# Polar metabolites and lipids in vastus lateralis muscle of sedentary adult male F344 rats

This page covers the vastus lateralis, a quadriceps muscle with mixed fibre types, from 6-month-old male Fischer 344 rats kept as sedentary controls in a treadmill endurance-training study. The controls spent daily sessions on a treadmill that did not move, so handling matched the trained animals. Tissue extracts were analysed by hydrophilic interaction liquid chromatography coupled to positive-ion mass spectrometry.

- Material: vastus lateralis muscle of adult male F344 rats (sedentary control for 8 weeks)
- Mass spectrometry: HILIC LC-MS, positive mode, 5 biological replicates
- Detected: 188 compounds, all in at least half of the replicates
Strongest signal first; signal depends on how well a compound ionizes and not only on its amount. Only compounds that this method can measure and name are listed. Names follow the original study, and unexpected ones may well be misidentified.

- Anserine
- Leucine
- Valine
- Phosphocholine
- Carnitine
- Isoleucine
- Creatine
- Phenylalanine
- CAR 2:0
- beta-Alanine
- PC 36:2
- PC P-38:7
- Tyrosine
- Taurine
- PE P-38:5
- PE 40:6
- PE P-38:7
- PE P-40:7
- SM with a 18:0 acyl chain
- Tryptophan
- ADMA
- PE 38:4
- Betaine
- SDMA
- PE 38:6
- Pantothenic acid
- Adenosine
- Glutamine
- PE 36:2
- Nicotinamide
- Creatinine
- PE 36:4
- LPC 16:0
- SM 34:1;O2
- Choline
- PC O-36:5
- PC 34:3
- Glycerophosphocholine
- CAR 16:0
- GABA
- PE 34:2
- PC 30:0
- Proline
- Thymidine
- Histamine
- N1-Acetylspermidine
- Gamma-butyrobetaine
- Pantothenol
- Arginine
- CAR 18:1
- Histidine
- CAR 18:2
- Lysine
- PC O-34:3
- N6,N6,N6-Trimethyllysine
- CAR 4:0
- LPC 18:0
- PE 34:0
- SM with a 18:1 acyl chain
- Alanine
- Inosine
- PE P-36:5
- 3-Methylhistidine
- PC 32:2
- Biliverdin
- CAR 14:0
- 5'-Methylthioadenosine
- LPE 20:4
- PE P-34:2
- LPC 18:3
- N-Acetylaspartic acid
- LPC 16:1
- CAR 18:0
- PE P-36:3
- 3-Guanidinopropionic acid
- PE P-34:3
- Cer 18:1;O2/24:1
- Proline betaine
- 1-Methylhistamine
- CAR 3:0
- CAR 4:0;OH
- LPC 14:0
- Uric acid
- Glutamic acid
- 1-Methylnicotinamide
- CAR 14:1
- Deoxycytidine
- Phytosphingosine
- SM 38:1;O2
- 1-Methylhistidine
- PC 34:4
- Cystine
- SM 40:1;O2
- LPC 18:2
- Hydroxyproline
- Methionine sulfoxide
- Glutamyl-lysine
- CAR 12:0
- Cytidine
- Methionine
- Citrulline
- LPE 18:0
- Glycine
- CAR DC 3:0;Me
- Sphingosine
- LPE 22:6
- LPC 20:1
- CAR 8:0
- N-Acetylputrescine
- CAR 14:2
- CAR 5:0
- Cer 18:1;O2/16:0
- CAR 10:0
- Asparagine
- LPC 22:6
- LPC P-18:1
- Urocanic acid
- LPC 18:1
- SM 34:2;O2
- LPC 22:4
- Linoleoyl ethanolamide
- CAR 6:0
- S-Adenosylmethionine
- Threonine
- CAR 12:1
- DG 34:1
- N-Acetylornithine
- LPC 24:0
- 5-Methylcytidine
- Imidazolepropionic acid
- CAR 3:0;DC
- NMMA
- CAR 18:1;OH
- CAR 20:4
- Serine
- CAR 16:0;OH
- LPE 16:0
- PS P-36:2
- LPC 20:4
- 5-Methylcytosine
- Ornithine
- Trigonelline
- Hypotaurine
- LPC 20:3
- 4-Guanidinobutanoic acid
- Serotonin
- LPC 22:5
- Guanosine
- PS P-36:3
- Dimethylglycine
- Allantoin
- Acetylcholine
- LPE 20:0
- LPC P-16:1
- Arachidoyl ethanolamide
- 1-Methyladenosine
- Thiamine
- Glutathione
- N1-Methyl-2-pyridone-5-carboxamide
- N6-Methyllysine
- Pipecolic acid
- N4-Acetylcytidine
- Xanthine
- Kynurenic acid
- 3-Methylhistamine
- Sphinganine
- Aspartic acid
- 7-Methylguanine
- CAR 5:1
- S-Methylcysteine S-oxide
- N-Methylproline
- LPE 18:1
- Imidazoleacetic acid
- CAR 7:0
- Homoarginine
- N-Lauroylglycine
- Pyridoxamine
- Pro-Gly
- CAR 20:0
- Methylguanidine
- Putrescine
- LPE 18:2
- Guanidoacetic acid
- N-Acetylhistamine
- N-alpha-Acetylarginine
- Acisoga
- N-Acetylleucine
- N-Carbamoyl-beta-alanine

The top is dominated by anserine, branched-chain amino acids, phosphocholine, carnitine and creatine, the small molecules typical of working skeletal muscle.